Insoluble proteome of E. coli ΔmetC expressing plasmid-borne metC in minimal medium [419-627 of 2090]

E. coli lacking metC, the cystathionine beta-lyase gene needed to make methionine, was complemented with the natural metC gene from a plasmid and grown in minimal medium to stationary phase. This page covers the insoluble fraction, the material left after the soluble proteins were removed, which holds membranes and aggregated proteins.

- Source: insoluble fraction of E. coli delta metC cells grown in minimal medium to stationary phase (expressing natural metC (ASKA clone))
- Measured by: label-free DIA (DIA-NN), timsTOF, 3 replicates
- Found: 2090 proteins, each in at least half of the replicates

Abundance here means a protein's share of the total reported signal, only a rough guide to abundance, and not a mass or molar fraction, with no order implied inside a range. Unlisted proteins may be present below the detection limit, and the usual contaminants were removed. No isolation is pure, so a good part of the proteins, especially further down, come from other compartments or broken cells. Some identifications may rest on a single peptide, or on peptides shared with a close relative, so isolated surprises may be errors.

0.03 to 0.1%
{"gene_name": "aceB", "accession": "P08997", "description": "Malate synthase A", "annotated_in": "cytoplasm"}
{"gene_name": "acnB", "accession": "P36683", "description": "Aconitate hydratase B", "annotated_in": ""}
{"gene_name": "ahpF", "accession": "P35340", "description": "Alkyl hydroperoxide reductase subunit F", "annotated_in": ""}
{"gene_name": "arcB", "accession": "P0AEC3", "description": "Aerobic respiration control sensor protein ArcB", "annotated_in": "cell inner membrane"}
{"gene_name": "aroA", "accession": "P0A6D3", "description": "3-phosphoshikimate 1-carboxyvinyltransferase", "annotated_in": "cytoplasm"}
{"gene_name": "aroK", "accession": "P0A6D7", "description": "Shikimate kinase 1", "annotated_in": "cytoplasm"}
{"gene_name": "artP", "accession": "P0AAF6", "description": "Arginine transport ATP-binding protein ArtP", "annotated_in": "cell inner membrane"}
{"gene_name": "betA", "accession": "P17444", "description": "Oxygen-dependent choline dehydrogenase", "annotated_in": "cell membrane"}
{"gene_name": "bipA", "accession": "P0DTT0", "description": "Large ribosomal subunit assembly factor BipA", "annotated_in": "cytoplasm"}
{"gene_name": "borD", "accession": "P77330", "description": "Prophage lipoprotein Bor homolog", "annotated_in": "cell membrane"}
{"gene_name": "carB", "accession": "P00968", "description": "Carbamoyl phosphate synthase large chain", "annotated_in": ""}
{"gene_name": "cdh", "accession": "P06282", "description": "CDP-diacylglycerol pyrophosphatase", "annotated_in": "cell inner membrane"}
{"gene_name": "clpB", "accession": "P63284", "description": "Chaperone protein ClpB", "annotated_in": "cytoplasm"}
{"gene_name": "clpP", "accession": "P0A6G7", "description": "ATP-dependent Clp protease proteolytic subunit", "annotated_in": "cytoplasm"}
{"gene_name": "corA", "accession": "P0ABI4", "description": "Magnesium transport protein CorA", "annotated_in": "cell inner membrane"}
{"gene_name": "crp", "accession": "P0ACJ8", "description": "DNA-binding transcriptional dual regulator CRP", "annotated_in": ""}
{"gene_name": "cueO", "accession": "P36649", "description": "Multicopper oxidase CueO", "annotated_in": "periplasm"}
{"gene_name": "cyoA", "accession": "P0ABJ1", "description": "Cytochrome bo(3) ubiquinol oxidase subunit 2", "annotated_in": "cell inner membrane"}
{"gene_name": "cysH", "accession": "P17854", "description": "Phosphoadenosine 5'-phosphosulfate reductase", "annotated_in": "cytoplasm"}
{"gene_name": "cysJ", "accession": "P38038", "description": "Sulfite reductase [NADPH] flavoprotein alpha-component", "annotated_in": ""}
{"gene_name": "dacB", "accession": "P24228", "description": "D-alanyl-D-alanine carboxypeptidase DacB", "annotated_in": "periplasm"}
{"gene_name": "damX", "accession": "P11557", "description": "Cell division protein DamX", "annotated_in": "cell inner membrane"}
{"gene_name": "dcrB", "accession": "P0AEE1", "description": "Inner membrane lipoprotein DcrB", "annotated_in": "cell membrane"}
{"gene_name": "dedD", "accession": "P09549", "description": "Cell division protein DedD", "annotated_in": "cell inner membrane"}
{"gene_name": "dppF", "accession": "P37313", "description": "Dipeptide transport ATP-binding protein DppF", "annotated_in": "cell inner membrane"}
{"gene_name": "dsbC", "accession": "P0AEG6", "description": "Thiol:disulfide interchange protein DsbC", "annotated_in": "periplasm"}
{"gene_name": "fadE", "accession": "Q47146", "description": "Acyl-coenzyme A dehydrogenase", "annotated_in": ""}
{"gene_name": "fis", "accession": "P0A6R3", "description": "DNA-binding protein Fis", "annotated_in": "cytoplasm and nucleoid"}
{"gene_name": "frdA", "accession": "P00363", "description": "Fumarate reductase flavoprotein subunit", "annotated_in": "cell inner membrane"}
{"gene_name": "fur", "accession": "P0A9A9", "description": "Ferric uptake regulation protein", "annotated_in": "cytoplasm"}
{"gene_name": "gatZ", "accession": "P0C8J8", "description": "D-tagatose-1,6-bisphosphate aldolase subunit GatZ", "annotated_in": ""}
{"gene_name": "glgA", "accession": "P0A6U8", "description": "Glycogen synthase", "annotated_in": ""}
{"gene_name": "glmS", "accession": "P17169", "description": "Glutamine--fructose-6-phosphate aminotransferase [isomerizing]", "annotated_in": "cytoplasm"}
{"gene_name": "glmU", "accession": "P0ACC7", "description": "Bifunctional protein GlmU", "annotated_in": "cytoplasm"}
{"gene_name": "glyS", "accession": "P00961", "description": "Glycine--tRNA ligase beta subunit", "annotated_in": "cytoplasm"}
{"gene_name": "gshB", "accession": "P04425", "description": "Glutathione synthetase", "annotated_in": ""}
{"gene_name": "guaC", "accession": "P60560", "description": "GMP reductase", "annotated_in": ""}
{"gene_name": "hchA", "accession": "P31658", "description": "Protein/nucleic acid deglycase 1", "annotated_in": "cytoplasm"}
{"gene_name": "hdhA", "accession": "P0AET8", "description": "7alpha-hydroxysteroid dehydrogenase", "annotated_in": ""}
{"gene_name": "hemG", "accession": "P0ACB4", "description": "Protoporphyrinogen IX dehydrogenase [quinone]", "annotated_in": "cell inner membrane"}
{"gene_name": "hemY", "accession": "P0ACB7", "description": "Protein HemY", "annotated_in": "cell inner membrane"}
{"gene_name": "hisA", "accession": "P10371", "description": "1-(5-phosphoribosyl)-5-[(5-phosphoribosylamino)methylideneamino] imidazole-4-carboxamide isomerase", "annotated_in": "cytoplasm"}
{"gene_name": "hisB", "accession": "P06987", "description": "Histidine biosynthesis bifunctional protein HisB", "annotated_in": "cytoplasm"}
{"gene_name": "hisC", "accession": "P06986", "description": "Histidinol-phosphate aminotransferase", "annotated_in": ""}
{"gene_name": "iscS", "accession": "P0A6B7", "description": "Cysteine desulfurase IscS", "annotated_in": "cytoplasm"}
{"gene_name": "ldhA", "accession": "P52643", "description": "D-lactate dehydrogenase", "annotated_in": ""}
{"gene_name": "letB", "accession": "P76272", "description": "Lipophilic envelope-spanning tunnel protein B", "annotated_in": "cell inner membrane"}
{"gene_name": "leuA", "accession": "P09151", "description": "2-isopropylmalate synthase", "annotated_in": "cytoplasm"}
{"gene_name": "leuD", "accession": "P30126", "description": "3-isopropylmalate dehydratase small subunit", "annotated_in": ""}
{"gene_name": "lon", "accession": "P0A9M0", "description": "Lon protease", "annotated_in": "cytoplasm"}
{"gene_name": "lptA", "accession": "P0ADV1", "description": "Lipopolysaccharide export system protein LptA", "annotated_in": "periplasm"}
{"gene_name": "lptD", "accession": "P31554", "description": "LPS-assembly protein LptD", "annotated_in": "cell outer membrane"}
{"gene_name": "lysS", "accession": "P0A8N3", "description": "Lysine--tRNA ligase", "annotated_in": "cytoplasm"}
{"gene_name": "malE", "accession": "P0AEX9", "description": "Maltose/maltodextrin-binding periplasmic protein", "annotated_in": "periplasm"}
{"gene_name": "manZ", "accession": "P69805", "description": "PTS system mannose-specific EIID component", "annotated_in": "cell inner membrane"}
{"gene_name": "map", "accession": "P0AE18", "description": "Methionine aminopeptidase", "annotated_in": ""}
{"gene_name": "mdoD", "accession": "P40120", "description": "Glucans biosynthesis protein D", "annotated_in": "periplasm"}
{"gene_name": "metF", "accession": "P0AEZ1", "description": "5,10-methylenetetrahydrofolate reductase", "annotated_in": ""}
{"gene_name": "mlaD", "accession": "P64604", "description": "Intermembrane phospholipid transport system binding protein MlaD", "annotated_in": "cell inner membrane"}
{"gene_name": "mltB", "accession": "P41052", "description": "Membrane-bound lytic murein transglycosylase B", "annotated_in": "cell outer membrane"}
{"gene_name": "mrcB", "accession": "P02919", "description": "Penicillin-binding protein 1B", "annotated_in": "cell inner membrane"}
{"gene_name": "msrC", "accession": "P76270", "description": "Free methionine-R-sulfoxide reductase", "annotated_in": ""}
{"gene_name": "mtlA", "accession": "P00550", "description": "PTS system mannitol-specific EIICBA component", "annotated_in": "cell inner membrane"}
{"gene_name": "murG", "accession": "P17443", "description": "UDP-N-acetylglucosamine--N-acetylmuramyl-(pentapeptide) pyrophosphoryl-undecaprenol N-acetylglucosamine transferase", "annotated_in": "cell inner membrane"}
{"gene_name": "ndh", "accession": "P00393", "description": "Type II NADH:quinone oxidoreductase", "annotated_in": "cell inner membrane"}
{"gene_name": "nfsB", "accession": "P38489", "description": "Oxygen-insensitive NAD(P)H nitroreductase", "annotated_in": ""}
{"gene_name": "nfuA", "accession": "P63020", "description": "Fe/S biogenesis protein NfuA", "annotated_in": ""}
{"gene_name": "nlpD", "accession": "P0ADA3", "description": "Murein hydrolase activator NlpD", "annotated_in": "cell inner membrane"}
{"gene_name": "nuoE", "accession": "P0AFD1", "description": "NADH-quinone oxidoreductase subunit E", "annotated_in": ""}
{"gene_name": "nuoF", "accession": "P31979", "description": "NADH-quinone oxidoreductase subunit F", "annotated_in": ""}
{"gene_name": "nusA", "accession": "P0AFF6", "description": "Transcription termination/antitermination protein NusA", "annotated_in": "cytoplasm"}
{"gene_name": "panC", "accession": "P31663", "description": "Pantothenate synthetase", "annotated_in": "cytoplasm"}
{"gene_name": "pgl", "accession": "P52697", "description": "6-phosphogluconolactonase", "annotated_in": ""}
{"gene_name": "pheA", "accession": "P0A9J8", "description": "Bifunctional chorismate mutase/prephenate dehydratase", "annotated_in": "cytoplasm"}
{"gene_name": "ppiC", "accession": "P0A9L5", "description": "Peptidyl-prolyl cis-trans isomerase C", "annotated_in": "cytoplasm"}
{"gene_name": "pptA", "accession": "P31992", "description": "Tautomerase PptA", "annotated_in": "cytoplasm"}
{"gene_name": "pstB", "accession": "P0AAH0", "description": "Phosphate import ATP-binding protein PstB", "annotated_in": "cell inner membrane"}
{"gene_name": "pstS", "accession": "P0AG82", "description": "Phosphate-binding protein PstS", "annotated_in": "periplasm"}
{"gene_name": "pta", "accession": "P0A9M8", "description": "Phosphate acetyltransferase", "annotated_in": "cytoplasm"}
{"gene_name": "ptsH", "accession": "P0AA04", "description": "Phosphocarrier protein HPr", "annotated_in": "cytoplasm"}
{"gene_name": "purH", "accession": "P15639", "description": "Bifunctional purine biosynthesis protein PurH", "annotated_in": ""}
{"gene_name": "pyrF", "accession": "P08244", "description": "Orotidine 5'-phosphate decarboxylase", "annotated_in": ""}
{"gene_name": "raiA", "accession": "P0AD49", "description": "Ribosome-associated inhibitor A", "annotated_in": ""}
{"gene_name": "rcsB", "accession": "P0DMC7", "description": "Transcriptional regulatory protein RcsB", "annotated_in": ""}
{"gene_name": "rcsF", "accession": "P69411", "description": "Outer membrane lipoprotein RcsF", "annotated_in": "cell outer membrane"}
{"gene_name": "recA", "accession": "P0A7G6", "description": "Protein RecA", "annotated_in": "cytoplasm"}
{"gene_name": "ribE", "accession": "P61714", "description": "6,7-dimethyl-8-ribityllumazine synthase", "annotated_in": ""}
{"gene_name": "rimM", "accession": "P0A7X6", "description": "Ribosome maturation factor RimM", "annotated_in": "cytoplasm"}
{"gene_name": "rimP", "accession": "P0A8A8", "description": "Ribosome maturation factor RimP", "annotated_in": "cytoplasm"}
{"gene_name": "rmf", "accession": "P0AFW2", "description": "Ribosome modulation factor", "annotated_in": "cytoplasm"}
{"gene_name": "rnb", "accession": "P30850", "description": "Exoribonuclease 2", "annotated_in": "cytoplasm"}
{"gene_name": "rpe", "accession": "P0AG07", "description": "Ribulose-phosphate 3-epimerase", "annotated_in": ""}
{"gene_name": "rplW", "accession": "P0ADZ0", "description": "Large ribosomal subunit protein uL23", "annotated_in": ""}
{"gene_name": "rseB", "accession": "P0AFX9", "description": "Sigma-E factor regulatory protein RseB", "annotated_in": "periplasm"}
{"gene_name": "rsmE", "accession": "P0AGL7", "description": "Ribosomal RNA small subunit methyltransferase E", "annotated_in": "cytoplasm"}
{"gene_name": "rsmH", "accession": "P60390", "description": "Ribosomal RNA small subunit methyltransferase H", "annotated_in": "cytoplasm"}
{"gene_name": "sbp", "accession": "P0AG78", "description": "Sulfate-binding protein", "annotated_in": "periplasm"}
{"gene_name": "slp", "accession": "P37194", "description": "Outer membrane protein Slp", "annotated_in": "cell outer membrane"}
{"gene_name": "speD", "accession": "P0A7F6", "description": "S-adenosylmethionine decarboxylase proenzyme", "annotated_in": ""}
{"gene_name": "sppA", "accession": "P08395", "description": "Protease 4", "annotated_in": "cell inner membrane"}
{"gene_name": "sspA", "accession": "P0ACA3", "description": "Stringent starvation protein A", "annotated_in": ""}
{"gene_name": "tamA", "accession": "P0ADE4", "description": "Translocation and assembly module subunit TamA", "annotated_in": "cell outer membrane"}
{"gene_name": "tcyN", "accession": "P37774", "description": "L-cystine transport system ATP-binding protein TcyN", "annotated_in": "cell inner membrane"}
{"gene_name": "thrB", "accession": "P00547", "description": "Homoserine kinase", "annotated_in": "cytoplasm"}
{"gene_name": "torA", "accession": "P33225", "description": "Trimethylamine-N-oxide reductase 1", "annotated_in": "periplasm"}
{"gene_name": "trpA", "accession": "P0A877", "description": "Tryptophan synthase alpha chain", "annotated_in": ""}
{"gene_name": "trpC", "accession": "P00909", "description": "Tryptophan biosynthesis protein TrpCF", "annotated_in": ""}
{"gene_name": "trpGD", "accession": "P00904", "description": "Bifunctional protein TrpGD", "annotated_in": ""}
{"gene_name": "trxB", "accession": "P0A9P4", "description": "Thioredoxin reductase", "annotated_in": "cytoplasm"}
{"gene_name": "tsx", "accession": "P0A927", "description": "Nucleoside-specific channel-forming protein Tsx", "annotated_in": "cell outer membrane"}
{"gene_name": "tyrA", "accession": "P07023", "description": "T-protein", "annotated_in": "cytoplasm"}
{"gene_name": "uspG", "accession": "P39177", "description": "Universal stress protein UP12", "annotated_in": ""}
{"gene_name": "wbbK", "accession": "P37751", "description": "Putative glycosyltransferase WbbK", "annotated_in": "cell inner membrane"}
{"gene_name": "wrbA", "accession": "P0A8G6", "description": "NAD(P)H dehydrogenase (quinone)", "annotated_in": ""}
{"gene_name": "xseB", "accession": "P0A8G9", "description": "Exodeoxyribonuclease 7 small subunit", "annotated_in": "cytoplasm"}
{"gene_name": "yahO", "accession": "P75694", "description": "Uncharacterized protein YahO", "annotated_in": "periplasm"}
{"gene_name": "ybgI", "accession": "P0AFP6", "description": "GTP cyclohydrolase 1 type 2 homolog", "annotated_in": ""}
{"gene_name": "ybhG", "accession": "P75777", "description": "UPF0194 membrane protein YbhG", "annotated_in": "periplasm"}
{"gene_name": "ybiJ", "accession": "P0AAX3", "description": "Uncharacterized protein YbiJ", "annotated_in": "periplasm"}
{"gene_name": "ycfP", "accession": "P0A8E1", "description": "UPF0227 protein YcfP", "annotated_in": ""}
{"gene_name": "ychN", "accession": "P0AB52", "description": "Protein YchN", "annotated_in": ""}
{"gene_name": "yciI", "accession": "P0AB55", "description": "Protein YciI", "annotated_in": ""}
{"gene_name": "yeaD", "accession": "P39173", "description": "Putative glucose-6-phosphate 1-epimerase", "annotated_in": ""}
{"gene_name": "yeaY", "accession": "P0AA91", "description": "Uncharacterized lipoprotein YeaY", "annotated_in": "cell membrane"}
{"gene_name": "yecF", "accession": "P0AD07", "description": "Uncharacterized protein YecF", "annotated_in": ""}
{"gene_name": "yfcZ", "accession": "P0AD33", "description": "UPF0381 protein YfcZ", "annotated_in": ""}
{"gene_name": "yfhM", "accession": "P76578", "description": "Alpha-2-macroglobulin", "annotated_in": "cell inner membrane"}
{"gene_name": "ygaM", "accession": "P0ADQ7", "description": "Uncharacterized protein YgaM", "annotated_in": "cell inner membrane"}
{"gene_name": "ygfZ", "accession": "P0ADE8", "description": "tRNA-modifying protein YgfZ", "annotated_in": "cytoplasm"}
{"gene_name": "ygiM", "accession": "P0ADT8", "description": "Uncharacterized protein YgiM", "annotated_in": "membrane"}
{"gene_name": "yhfA", "accession": "P0ADX1", "description": "Protein YhfA", "annotated_in": ""}
{"gene_name": "yibT", "accession": "Q2M7R5", "description": "Uncharacterized protein YibT", "annotated_in": ""}
{"gene_name": "yihD", "accession": "P0ADP9", "description": "Protein YihD", "annotated_in": ""}
{"gene_name": "ynjE", "accession": "P78067", "description": "Thiosulfate sulfurtransferase YnjE", "annotated_in": "periplasm"}
{"gene_name": "ytfB", "accession": "P39310", "description": "Cell division protein YtfB", "annotated_in": "cell inner membrane"}
{"gene_name": "znuC", "accession": "P0A9X1", "description": "Zinc import ATP-binding protein ZnuC", "annotated_in": "cell inner membrane"}

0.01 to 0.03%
{"gene": "acrB", "protein_id": "P31224", "protein": "Multidrug efflux pump subunit AcrB", "annotated_in": "cell inner membrane"}
{"gene": "argB", "protein_id": "P0A6C8", "protein": "Acetylglutamate kinase", "annotated_in": "cytoplasm"}
{"gene": "argD", "protein_id": "P18335", "protein": "Acetylornithine/succinyldiaminopimelate aminotransferase", "annotated_in": "cytoplasm"}
{"gene": "argH", "protein_id": "P11447", "protein": "Argininosuccinate lyase", "annotated_in": "cytoplasm"}
{"gene": "argI", "protein_id": "P04391", "protein": "Ornithine carbamoyltransferase subunit I", "annotated_in": "cytoplasm"}
{"gene": "aroD", "protein_id": "P05194", "protein": "3-dehydroquinate dehydratase", "annotated_in": ""}
{"gene": "bepA", "protein_id": "P66948", "protein": "Beta-barrel assembly-enhancing protease", "annotated_in": "periplasm"}
{"gene": "clpX", "protein_id": "P0A6H1", "protein": "ATP-dependent Clp protease ATP-binding subunit ClpX", "annotated_in": ""}
{"gene": "cnoX", "protein_id": "P77395", "protein": "Chaperedoxin", "annotated_in": ""}
{"gene": "codA", "protein_id": "P25524", "protein": "Cytosine deaminase", "annotated_in": ""}
{"gene": "cpdB", "protein_id": "P08331", "protein": "2',3'-cyclic-nucleotide 2'-phosphodiesterase/3'-nucleotidase", "annotated_in": "periplasm"}
{"gene": "crl", "protein_id": "P24251", "protein": "Sigma factor-binding protein Crl", "annotated_in": "cytoplasm"}
{"gene": "cyoB", "protein_id": "P0ABI8", "protein": "Cytochrome bo(3) ubiquinol oxidase subunit 1", "annotated_in": "cell inner membrane"}
{"gene": "cysI", "protein_id": "P17846", "protein": "Sulfite reductase [NADPH] hemoprotein beta-component", "annotated_in": ""}
{"gene": "deoC", "protein_id": "P0A6L0", "protein": "Deoxyribose-phosphate aldolase", "annotated_in": "cytoplasm"}
{"gene": "dut", "protein_id": "P06968", "protein": "Deoxyuridine 5'-triphosphate nucleotidohydrolase", "annotated_in": "cytoplasm"}
{"gene": "emrA", "protein_id": "P27303", "protein": "Multidrug export protein EmrA", "annotated_in": "cell inner membrane"}
{"gene": "erpA", "protein_id": "P0ACC3", "protein": "Iron-sulfur cluster insertion protein ErpA", "annotated_in": ""}
{"gene": "exbD", "protein_id": "P0ABV2", "protein": "Biopolymer transport protein ExbD", "annotated_in": "cell inner membrane"}
{"gene": "fabF", "protein_id": "P0AAI5", "protein": "3-oxoacyl-[acyl-carrier-protein] synthase 2", "annotated_in": ""}
{"gene": "feoB", "protein_id": "P33650", "protein": "Fe(2+) transporter FeoB", "annotated_in": "cell inner membrane"}
{"gene": "fhuA", "protein_id": "P06971", "protein": "Ferrichrome outer membrane transporter/phage receptor", "annotated_in": "cell outer membrane"}
{"gene": "fkpB", "protein_id": "P0AEM0", "protein": "FKBP-type 16 kDa peptidyl-prolyl cis-trans isomerase", "annotated_in": ""}
{"gene": "ftnA", "protein_id": "P0A998", "protein": "Bacterial non-heme ferritin", "annotated_in": "cytoplasm"}
{"gene": "gatC", "protein_id": "P69831", "protein": "PTS system galactitol-specific EIIC component", "annotated_in": "cell inner membrane"}
{"gene": "gatY", "protein_id": "P0C8J6", "protein": "D-tagatose-1,6-bisphosphate aldolase subunit GatY", "annotated_in": ""}
{"gene": "ghrB", "protein_id": "P37666", "protein": "Glyoxylate/hydroxypyruvate reductase B", "annotated_in": "cytoplasm"}
{"gene": "gloA", "protein_id": "P0AC81", "protein": "Lactoylglutathione lyase", "annotated_in": ""}
{"gene": "gltX", "protein_id": "P04805", "protein": "Glutamate--tRNA ligase", "annotated_in": "cytoplasm"}
{"gene": "grxB", "protein_id": "P0AC59", "protein": "Glutaredoxin 2", "annotated_in": ""}
{"gene": "hisF", "protein_id": "P60664", "protein": "Imidazole glycerol phosphate synthase subunit HisF", "annotated_in": "cytoplasm"}
{"gene": "hisH", "protein_id": "P60595", "protein": "Imidazole glycerol phosphate synthase subunit HisH", "annotated_in": "cytoplasm"}
{"gene": "hslV", "protein_id": "P0A7B8", "protein": "ATP-dependent protease subunit HslV", "annotated_in": "cytoplasm"}
{"gene": "htpX", "protein_id": "P23894", "protein": "Protease HtpX", "annotated_in": "cell inner membrane"}
{"gene": "ibaG", "protein_id": "P0A9W6", "protein": "Acid stress protein IbaG", "annotated_in": ""}
{"gene": "lepB", "protein_id": "P00803", "protein": "Signal peptidase I", "annotated_in": "cell inner membrane"}
{"gene": "lpxA", "protein_id": "P0A722", "protein": "Acyl-[acyl-carrier-protein]--UDP-N-acetylglucosamine O-acyltransferase", "annotated_in": "cytoplasm"}
{"gene": "mioC", "protein_id": "P03817", "protein": "Protein MioC", "annotated_in": ""}
{"gene": "mlaA", "protein_id": "P76506", "protein": "Intermembrane phospholipid transport system lipoprotein MlaA", "annotated_in": "cell outer membrane"}
{"gene": "mlaF", "protein_id": "P63386", "protein": "Intermembrane phospholipid transport system ATP-binding protein MlaF", "annotated_in": "cell inner membrane"}
{"gene": "mprA", "protein_id": "P0ACR9", "protein": "Transcriptional repressor MprA", "annotated_in": ""}
{"gene": "mqo", "protein_id": "P33940", "protein": "Malate:quinone oxidoreductase", "annotated_in": ""}
{"gene": "mrcA", "protein_id": "P02918", "protein": "Penicillin-binding protein 1A", "annotated_in": "cell inner membrane"}
{"gene": "ompR", "protein_id": "P0AA16", "protein": "DNA-binding dual transcriptional regulator OmpR", "annotated_in": "cytoplasm"}
{"gene": "pepB", "protein_id": "P37095", "protein": "Peptidase B", "annotated_in": "cytoplasm"}
{"gene": "pepD", "protein_id": "P15288", "protein": "Cytosol non-specific dipeptidase", "annotated_in": ""}
{"gene": "pfkB", "protein_id": "P06999", "protein": "ATP-dependent 6-phosphofructokinase isozyme 2", "annotated_in": ""}
{"gene": "pgi", "protein_id": "P0A6T1", "protein": "Glucose-6-phosphate isomerase", "annotated_in": "cytoplasm"}
{"gene": "plsB", "protein_id": "P0A7A7", "protein": "Glycerol-3-phosphate acyltransferase", "annotated_in": "cell inner membrane"}
{"gene": "prfB", "protein_id": "P07012", "protein": "Peptide chain release factor RF2", "annotated_in": "cytoplasm"}
{"gene": "purE", "protein_id": "P0AG18", "protein": "N5-carboxyaminoimidazole ribonucleotide mutase", "annotated_in": ""}
{"gene": "purR", "protein_id": "P0ACP7", "protein": "HTH-type transcriptional repressor PurR", "annotated_in": ""}
{"gene": "purT", "protein_id": "P33221", "protein": "Formate-dependent phosphoribosylglycinamide formyltransferase", "annotated_in": ""}
{"gene": "rcsD", "protein_id": "P39838", "protein": "Phosphotransferase RcsD", "annotated_in": "cell inner membrane"}
{"gene": "rpsL", "protein_id": "P0A7S3", "protein": "Small ribosomal subunit protein uS12", "annotated_in": ""}
{"gene": "rraB", "protein_id": "P0AF90", "protein": "Regulator of ribonuclease activity B", "annotated_in": "cytoplasm"}
{"gene": "rsxG", "protein_id": "P77285", "protein": "Ion-translocating oxidoreductase complex subunit G", "annotated_in": "cell inner membrane"}
{"gene": "ruvA", "protein_id": "P0A809", "protein": "Holliday junction branch migration complex subunit RuvA", "annotated_in": "cytoplasm"}
{"gene": "sufC", "protein_id": "P77499", "protein": "Probable ATP-dependent transporter SufC", "annotated_in": "cytoplasm"}
{"gene": "thiG", "protein_id": "P30139", "protein": "Thiazole synthase", "annotated_in": "cytoplasm"}
{"gene": "thrA", "protein_id": "P00561", "protein": "Bifunctional aspartokinase/homoserine dehydrogenase 1", "annotated_in": ""}
{"gene": "thrS", "protein_id": "P0A8M3", "protein": "Threonine--tRNA ligase", "annotated_in": "cytoplasm"}
{"gene": "ubiE", "protein_id": "P0A887", "protein": "Ubiquinone/menaquinone biosynthesis C-methyltransferase UbiE", "annotated_in": "cytoplasm"}
{"gene": "waaA", "protein_id": "P0AC75", "protein": "3-deoxy-D-manno-octulosonic acid transferase", "annotated_in": "cell inner membrane"}
{"gene": "ycaR", "protein_id": "P0AAZ7", "protein": "UPF0434 protein YcaR", "annotated_in": ""}
{"gene": "ycbB", "protein_id": "P22525", "protein": "Probable L,D-transpeptidase YcbB", "annotated_in": "membrane"}
{"gene": "ycdY", "protein_id": "P75915", "protein": "Chaperone protein YcdY", "annotated_in": ""}
{"gene": "ychF", "protein_id": "P0ABU2", "protein": "Ribosome-binding ATPase YchF", "annotated_in": ""}
{"gene": "yebY", "protein_id": "P64506", "protein": "Uncharacterized protein YebY", "annotated_in": ""}
{"gene": "yghU", "protein_id": "Q46845", "protein": "Disulfide-bond oxidoreductase YghU", "annotated_in": ""}
{"gene": "ygiN", "protein_id": "P0ADU2", "protein": "Probable quinol monooxygenase YgiN", "annotated_in": ""}
{"gene": "yidR", "protein_id": "P31455", "protein": "Uncharacterized protein YidR", "annotated_in": ""}
{"gene": "yqjH", "protein_id": "Q46871", "protein": "NADPH-dependent ferric-chelate reductase", "annotated_in": "cytoplasm"}